## Sus scrofa Ciliary neurotrophic factor receptor subunit alpha (CNTFR)

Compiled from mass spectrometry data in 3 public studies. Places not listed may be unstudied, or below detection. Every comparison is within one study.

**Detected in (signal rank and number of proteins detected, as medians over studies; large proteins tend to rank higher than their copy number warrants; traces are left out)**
• cerebrospinal fluid; rank 340 of 740 (1 study)
• granulosa cells; rank 1900 of 3100 (1 study)
• cerebral cortex; rank 2300 of 4600 (1 study)
• longissimus dorsi muscle; rank 3100 of 5100 (1 study)
• caudate nucleus; rank 3200 of 5100 (1 study)